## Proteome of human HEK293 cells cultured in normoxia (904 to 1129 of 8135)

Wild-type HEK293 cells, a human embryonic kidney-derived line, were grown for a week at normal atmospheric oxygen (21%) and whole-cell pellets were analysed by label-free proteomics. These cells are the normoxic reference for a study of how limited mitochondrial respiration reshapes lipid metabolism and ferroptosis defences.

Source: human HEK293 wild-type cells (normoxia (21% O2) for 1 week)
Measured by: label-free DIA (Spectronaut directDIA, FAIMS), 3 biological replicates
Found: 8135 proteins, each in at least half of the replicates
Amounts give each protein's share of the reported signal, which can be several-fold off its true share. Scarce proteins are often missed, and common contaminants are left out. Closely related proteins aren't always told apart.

ACTR2 (Actin-related protein 2) [P61160]: 0.018%
RAB10 (Ras-related protein Rab-10) [P61026]: 0.018%
MAT2A (S-adenosylmethionine synthase isoform type-2) [P31153]: 0.018%
NCAM1 (Neural cell adhesion molecule 1) [P13591]: 0.018%
TIAL1 (Nucleolysin TIAR) [Q01085]: 0.018%
CALD1 (Caldesmon) [Q05682]: 0.018%
TMED9 (Transmembrane emp24 domain-containing protein 9) [Q9BVK6]: 0.018%
MTDH (Protein LYRIC) [Q86UE4]: 0.018%
APRT (Adenine phosphoribosyltransferase) [P07741]: 0.018%
ALDH5A1 (Succinate-semialdehyde dehydrogenase, mitochondrial) [P51649]: 0.018%
TIMM44 (Mitochondrial import inner membrane translocase subunit TIM44) [O43615]: 0.018%
NDUFA10 (NADH dehydrogenase [ubiquinone] 1 alpha subcomplex subunit 10, mitochondrial) [O95299]: 0.018%
FDPS (Farnesyl pyrophosphate synthase) [P14324]: 0.018%
POTEI (POTE ankyrin domain family member I) [P0CG38]: 0.018%
SUPT5H (Transcription elongation factor SPT5) [O00267]: 0.018%
MMUT (Methylmalonyl-CoA mutase, mitochondrial) [P22033]: 0.018%
DHX8 (ATP-dependent RNA helicase DHX8) [Q14562]: 0.018%
PSMD7 (26S proteasome non-ATPase regulatory subunit 7) [P51665]: 0.018%
SRPRB (Signal recognition particle receptor subunit beta) [Q9Y5M8]: 0.018%
CTTN (Src substrate cortactin) [Q14247]: 0.018%
PSPC1 (Paraspeckle component 1) [Q8WXF1]: 0.018%
CCAR2 (Cell cycle and apoptosis regulator protein 2) [Q8N163]: 0.018%
CDC42 (Cell division control protein 42 homolog) [P60953]: 0.018%
CTNNBL1 (Beta-catenin-like protein 1) [Q8WYA6]: 0.018%
USP39 (Ubiquitin carboxyl-terminal hydrolase 39) [Q53GS9]: 0.018%
POLA2 (DNA polymerase alpha subunit B) [Q14181]: 0.017%
TRA2A (Transformer-2 protein homolog alpha) [Q13595]: 0.017%
IMP3 (U3 small nucleolar ribonucleoprotein protein IMP3) [Q9NV31]: 0.017%
CAPRIN1 (Caprin-1) [Q14444]: 0.017%
MYO1D (Unconventional myosin-Id) [O94832]: 0.017%
PDCD11 (Protein RRP5 homolog) [Q14690]: 0.017%
NUP205 (Nuclear pore complex protein Nup205) [Q92621]: 0.017%
CTPS1 (CTP synthase 1) [P17812]: 0.017%
PSMB1 (Proteasome subunit beta type-1) [P20618]: 0.017%
POLD1 (DNA polymerase delta catalytic subunit) [P28340]: 0.017%
PTK7 (Inactive tyrosine-protein kinase 7) [Q13308]: 0.017%
PEPD (Xaa-Pro dipeptidase) [P12955]: 0.017%
PSMC2 (26S proteasome regulatory subunit 7) [P35998]: 0.017%
CSNK2B (Casein kinase II subunit beta) [P67870]: 0.017%
MRPS34 (Small ribosomal subunit protein mS34) [P82930]: 0.017%
OSTC (Oligosaccharyltransferase complex subunit OSTC) [Q9NRP0]: 0.017%
TMCO1 (Calcium load-activated calcium channel) [Q9UM00]: 0.017%
ATP13A1 (Endoplasmic reticulum transmembrane helix translocase) [Q9HD20]: 0.017%
PTRH2 (Peptidyl-tRNA hydrolase 2, mitochondrial) [Q9Y3E5]: 0.017%
RGPD3 (RanBP2-like and GRIP domain-containing protein 3) [A6NKT7]: 0.017%
LIG3 (DNA ligase 3) [P49916]: 0.017%
DPYSL2 (Dihydropyrimidinase-related protein 2) [Q16555]: 0.017%
DTYMK (Thymidylate kinase) [P23919]: 0.017%
GPD2 (Glycerol-3-phosphate dehydrogenase, mitochondrial) [P43304]: 0.017%
IPO7 (Importin-7) [O95373]: 0.017%
MYEF2 (Myelin expression factor 2) [Q9P2K5]: 0.017%
CISD2 (CDGSH iron-sulfur domain-containing protein 2) [Q8N5K1]: 0.017%
EWSR1 (RNA-binding protein EWS) [Q01844]: 0.017%
RAD50 (DNA repair protein RAD50) [Q92878]: 0.017%
OGDH (2-oxoglutarate dehydrogenase complex component E1) [Q02218]: 0.017%
RAB21 (Ras-related protein Rab-21) [Q9UL25]: 0.017%
GIT1 (ARF GTPase-activating protein GIT1) [Q9Y2X7]: 0.017%
DDX47 (Probable ATP-dependent RNA helicase DDX47) [Q9H0S4]: 0.017%
PAFAH1B2 (Platelet-activating factor acetylhydrolase IB subunit alpha2) [P68402]: 0.017%
EDF1 (Endothelial differentiation-related factor 1) [O60869]: 0.017%
CUL4B (Cullin-4B) [Q13620]: 0.017%
GNA11 (Guanine nucleotide-binding protein subunit alpha-11) [P29992]: 0.017%
RNH1 (Ribonuclease inhibitor) [P13489]: 0.017%
RRS1 (Ribosome biogenesis regulatory protein homolog) [Q15050]: 0.017%
FLNB (Filamin-B) [O75369]: 0.017%
CXADR (Coxsackievirus and adenovirus receptor) [P78310]: 0.017%
CPSF7 (Cleavage and polyadenylation specificity factor subunit 7) [Q8N684]: 0.017%
GPS1 (COP9 signalosome complex subunit 1) [Q13098]: 0.017%
IGF2BP3 (Insulin-like growth factor 2 mRNA-binding protein 3) [O00425]: 0.017%
NUP50 (Nuclear pore complex protein Nup50) [Q9UKX7]: 0.017%
AARS1 (Alanine--tRNA ligase, cytoplasmic) [P49588]: 0.017%
EIF2S3 (Eukaryotic translation initiation factor 2 subunit 3) [P41091]: 0.017%
ZMPSTE24 (CAAX prenyl protease 1 homolog) [O75844]: 0.017%
FABP5 (Fatty acid-binding protein 5) [Q01469]: 0.017%
RLIG1 (RNA ligase 1) [Q8N999]: 0.017%
KPNA6 (Importin subunit alpha-7) [O60684]: 0.017%
ARPC2 (Actin-related protein 2/3 complex subunit 2) [O15144]: 0.017%
NDUFA7 (NADH dehydrogenase [ubiquinone] 1 alpha subcomplex subunit 7) [O95182]: 0.017%
TSN (Translin) [Q15631]: 0.017%
MYDGF (Myeloid-derived growth factor) [Q969H8]: 0.017%
NAT10 (RNA cytidine acetyltransferase) [Q9H0A0]: 0.017%
MYO1B (Unconventional myosin-Ib) [O43795]: 0.017%
SYNGR2 (Synaptogyrin-2) [O43760]: 0.017%
PDCD6 (Programmed cell death protein 6) [O75340]: 0.016%
DNAJC8 (DnaJ homolog subfamily C member 8) [O75937]: 0.016%
ADH5 (Alcohol dehydrogenase class-3) [P11766]: 0.016%
RRP1 (Ribosomal RNA processing protein 1 homolog A) [P56182]: 0.016%
LIN7A (Protein lin-7 homolog A) [O14910]: 0.016%
EIF5 (Eukaryotic translation initiation factor 5) [P55010]: 0.016%
G3BP2 (Ras GTPase-activating protein-binding protein 2) [Q9UN86]: 0.016%
PRKAR1A (cAMP-dependent protein kinase type I-alpha regulatory subunit) [P10644]: 0.016%
SEC61A1 (Protein transport protein Sec61 subunit alpha isoform 1) [P61619]: 0.016%
ASAH1 (Acid ceramidase) [Q13510]: 0.016%
PRP4K (Serine/threonine-protein kinase PRP4 homolog) [Q13523]: 0.016%
SEC11A (Signal peptidase complex catalytic subunit SEC11A) [P67812]: 0.016%
AKR7A2 (Aflatoxin B1 aldehyde reductase member 2) [O43488]: 0.016%
ACOT9 (Acyl-coenzyme A thioesterase 9, mitochondrial) [Q9Y305]: 0.016%
SRSF11 (Serine/arginine-rich splicing factor 11) [Q05519]: 0.016%
TSFM (Elongation factor Ts, mitochondrial) [P43897]: 0.016%
CTBP2 (C-terminal-binding protein 2) [P56545]: 0.016%
CORO1C (Coronin-1C) [Q9ULV4]: 0.016%
BZW1 (eIF5-mimic protein 2) [Q7L1Q6]: 0.016%
ARPC5L (Actin-related protein 2/3 complex subunit 5-like protein) [Q9BPX5]: 0.016%
NUP62 (Nuclear pore glycoprotein p62) [P37198]: 0.016%
PSMD1 (26S proteasome non-ATPase regulatory subunit 1) [Q99460]: 0.016%
YARS2 (Tyrosine--tRNA ligase, mitochondrial) [Q9Y2Z4]: 0.016%
ANXA11 (Annexin A11) [P50995]: 0.016%
USP5 (Ubiquitin carboxyl-terminal hydrolase 5) [P45974]: 0.016%
MRPL19 (Large ribosomal subunit protein bL19m) [P49406]: 0.016%
AP2M1 (AP-2 complex subunit mu) [Q96CW1]: 0.016%
DNAJC7 (DnaJ homolog subfamily C member 7) [Q99615]: 0.016%
ALDH1B1 (Aldehyde dehydrogenase X, mitochondrial) [P30837]: 0.016%
THOC2 (THO complex subunit 2) [Q8NI27]: 0.016%
MYO1C (Unconventional myosin-Ic) [O00159]: 0.016%
ATP6V1A (V-type proton ATPase catalytic subunit A) [P38606]: 0.016%
DNAJA2 (DnaJ homolog subfamily A member 2) [O60884]: 0.016%
MRPS28 (Small ribosomal subunit protein bS1m) [Q9Y2Q9]: 0.016%
NIPSNAP1 (Protein NipSnap homolog 1) [Q9BPW8]: 0.016%
MRE11 (Double-strand break repair protein MRE11) [P49959]: 0.016%
BYSL (Bystin) [Q13895]: 0.016%
NDUFB10 (NADH dehydrogenase [ubiquinone] 1 beta subcomplex subunit 10) [O96000]: 0.016%
TOR1AIP1 (Torsin-1A-interacting protein 1) [Q5JTV8]: 0.016%
PELP1 (Proline-, glutamic acid- and leucine-rich protein 1) [Q8IZL8]: 0.016%
PSMD13 (26S proteasome non-ATPase regulatory subunit 13) [Q9UNM6]: 0.016%
WDR3 (WD repeat-containing protein 3) [Q9UNX4]: 0.016%
TRIP13 (Pachytene checkpoint protein 2 homolog) [Q15645]: 0.016%
ISYNA1 (Inositol-3-phosphate synthase 1) [Q9NPH2]: 0.016%
SUCLG1 (Succinate--CoA ligase [ADP/GDP-forming] subunit alpha, mitochondrial) [P53597]: 0.016%
CYB5R1 (NADH-cytochrome b5 reductase 1) [Q9UHQ9]: 0.016%
CAT (Catalase) [P04040]: 0.016%
SCARB2 (Lysosome membrane protein 2) [Q14108]: 0.016%
RAB18 (Ras-related protein Rab-18) [Q9NP72]: 0.016%
RP2 (Protein XRP2) [O75695]: 0.016%
HMGB3 (High mobility group protein B3) [O15347]: 0.016%
GMPS (GMP synthase [glutamine-hydrolyzing]) [P49915]: 0.016%
ARF5 (ADP-ribosylation factor 5) [P84085]: 0.016%
CRYZ (Quinone oxidoreductase) [Q08257]: 0.016%
MRPL22 (Large ribosomal subunit protein uL22m) [Q9NWU5]: 0.015%
UBE2L3 (Ubiquitin-conjugating enzyme E2 L3) [P68036]: 0.015%
PRKACA (cAMP-dependent protein kinase catalytic subunit alpha) [P17612]: 0.015%
NUP153 (Nuclear pore complex protein Nup153) [P49790]: 0.015%
PAIP1 (Polyadenylate-binding protein-interacting protein 1) [Q9H074]: 0.015%
RBM25 (RNA-binding protein 25) [P49756]: 0.015%
HDLBP (Vigilin) [Q00341]: 0.015%
ATF7IP (Activating transcription factor 7-interacting protein 1) [Q6VMQ6]: 0.015%
POLDIP2 (Polymerase delta-interacting protein 2) [Q9Y2S7]: 0.015%
PGRMC2 (Membrane-associated progesterone receptor component 2) [O15173]: 0.015%
PFAS (Phosphoribosylformylglycinamidine synthase) [O15067]: 0.015%
MTHFD2 (Bifunctional methylenetetrahydrofolate dehydrogenase/cyclohydrolase, mitochondrial) [P13995]: 0.015%
USP9X (Ubiquitin carboxyl-terminal hydrolase 9X) [Q93008]: 0.015%
RPF2 (Ribosome production factor 2 homolog) [Q9H7B2]: 0.015%
PRPS2 (Ribose-phosphate pyrophosphokinase 2) [P11908]: 0.015%
MRPS2 (Small ribosomal subunit protein uS2m) [Q9Y399]: 0.015%
MRPL33 (Large ribosomal subunit protein bL33m) [O75394]: 0.015%
NUDT21 (Cleavage and polyadenylation specificity factor subunit 5) [O43809]: 0.015%
FKBP2 (Peptidyl-prolyl cis-trans isomerase FKBP2) [P26885]: 0.015%
GOT1 (Aspartate aminotransferase, cytoplasmic) [P17174]: 0.015%
DAD1 (Dolichyl-diphosphooligosaccharide--protein glycosyltransferase subunit DAD1) [P61803]: 0.015%
CKMT1A (Creatine kinase U-type, mitochondrial) [P12532]: 0.015%
PSAT1 (Phosphoserine aminotransferase) [Q9Y617]: 0.015%
ATP2B1 (Plasma membrane calcium-transporting ATPase 1) [P20020]: 0.015%
SCAF8 (SR-related and CTD-associated factor 8) [Q9UPN6]: 0.015%
CD47 (Leukocyte surface antigen CD47) [Q08722]: 0.015%
AP2B1 (AP-2 complex subunit beta) [P63010]: 0.015%
IK (Protein Red) [Q13123]: 0.015%
AIMP2 (Aminoacyl tRNA synthase complex-interacting multifunctional protein 2) [Q13155]: 0.015%
U2SURP (U2 snRNP-associated SURP motif-containing protein) [O15042]: 0.015%
PPIL1 (Peptidyl-prolyl cis-trans isomerase-like 1) [Q9Y3C6]: 0.015%
THOC6 (THO complex subunit 6) [Q86W42]: 0.015%
MRPL45 (Large ribosomal subunit protein mL45) [Q9BRJ2]: 0.015%
CYC1 (Cytochrome c1, heme protein, mitochondrial) [P08574]: 0.015%
PCBD1 (Pterin-4-alpha-carbinolamine dehydratase) [P61457]: 0.015%
NDUFA13 (NADH dehydrogenase [ubiquinone] 1 alpha subcomplex subunit 13) [Q9P0J0]: 0.015%
SNRPB2 (U2 small nuclear ribonucleoprotein B'') [P08579]: 0.015%
NDUFB4 (NADH dehydrogenase [ubiquinone] 1 beta subcomplex subunit 4) [O95168]: 0.015%
GLS (Glutaminase kidney isoform, mitochondrial) [O94925]: 0.015%
SMS (Spermine synthase) [P52788]: 0.015%
ARGLU1 (Arginine and glutamate-rich protein 1) [Q9NWB6]: 0.015%
UPF1 (Regulator of nonsense transcripts 1) [Q92900]: 0.015%
FUCA1 (Tissue alpha-L-fucosidase) [P04066]: 0.015%
KRR1 (KRR1 small subunit processome component homolog) [Q13601]: 0.015%
PHF5A (PHD finger-like domain-containing protein 5A) [Q7RTV0]: 0.015%
PSMD12 (26S proteasome non-ATPase regulatory subunit 12) [O00232]: 0.015%
DAZAP1 (DAZ-associated protein 1) [Q96EP5]: 0.015%
CD276 (CD276 antigen) [Q5ZPR3]: 0.015%
DDX50 (ATP-dependent RNA helicase DDX50) [Q9BQ39]: 0.015%
MRPS22 (Small ribosomal subunit protein mS22) [P82650]: 0.015%
P4HA2 (Prolyl 4-hydroxylase subunit alpha-2) [O15460]: 0.015%
DDX56 (Probable ATP-dependent RNA helicase DDX56) [Q9NY93]: 0.015%
SLC3A2 (Amino acid transporter heavy chain SLC3A2) [P08195]: 0.015%
NDUFA5 (NADH dehydrogenase [ubiquinone] 1 alpha subcomplex subunit 5) [Q16718]: 0.015%
CAD (Multifunctional protein CAD) [P27708]: 0.015%
TBL3 (Transducin beta-like protein 3) [Q12788]: 0.015%
NOC2L (Nucleolar complex protein 2 homolog) [Q9Y3T9]: 0.015%
GRSF1 (G-rich sequence factor 1) [Q12849]: 0.015%
G6PD (Glucose-6-phosphate 1-dehydrogenase) [P11413]: 0.015%
DNM1L (Dynamin-1-like protein) [O00429]: 0.015%
NIFK (MKI67 FHA domain-interacting nucleolar phosphoprotein) [Q9BYG3]: 0.014%
SLC2A1 (Solute carrier family 2, facilitated glucose transporter member 1) [P11166]: 0.014%
UBTF (Nucleolar transcription factor 1) [P17480]: 0.014%
NDUFS6 (NADH dehydrogenase [ubiquinone] iron-sulfur protein 6, mitochondrial) [O75380]: 0.014%
SRPRA (Signal recognition particle receptor subunit alpha) [P08240]: 0.014%
HSPBP1 (Hsp70-binding protein 1) [Q9NZL4]: 0.014%
SPRYD4 (SPRY domain-containing protein 4) [Q8WW59]: 0.014%
CPNE1 (Copine-1) [Q99829]: 0.014%
POLR1C (DNA-directed RNA polymerases I and III subunit RPAC1) [O15160]: 0.014%
KIF5C (Kinesin heavy chain isoform 5C) [O60282]: 0.014%
ATP6V1B2 (V-type proton ATPase subunit B, brain isoform) [P21281]: 0.014%
PITRM1 (Presequence protease, mitochondrial) [Q5JRX3]: 0.014%
ARPC1A (Actin-related protein 2/3 complex subunit 1A) [Q92747]: 0.014%
PHIP (PH-interacting protein) [Q8WWQ0]: 0.014%
CCDC124 (Coiled-coil domain-containing protein 124) [Q96CT7]: 0.014%
LSM2 (U6 snRNA-associated Sm-like protein LSm2) [Q9Y333]: 0.014%
DDAH1 (N(G),N(G)-dimethylarginine dimethylaminohydrolase 1) [O94760]: 0.014%
NHP2 (H/ACA ribonucleoprotein complex subunit 2) [Q9NX24]: 0.014%
SF3A2 (Splicing factor 3A subunit 2) [Q15428]: 0.014%
PFDN6 (Prefoldin subunit 6) [O15212]: 0.014%
POLDIP3 (Polymerase delta-interacting protein 3) [Q9BY77]: 0.014%
PALS2 (Protein PALS2) [Q9NZW5]: 0.014%
MANF (Mesencephalic astrocyte-derived neurotrophic factor) [P55145]: 0.014%
EMC1 (ER membrane protein complex subunit 1) [Q8N766]: 0.014%
RBM34 (RNA-binding protein 34) [P42696]: 0.014%
FKBP9 (Peptidyl-prolyl cis-trans isomerase FKBP9) [O95302]: 0.014%
PGM3 (Phosphoacetylglucosamine mutase) [O95394]: 0.014%
NUP107 (Nuclear pore complex protein Nup107) [P57740]: 0.014%
SARS2 (Serine--tRNA ligase, mitochondrial) [Q9NP81]: 0.014%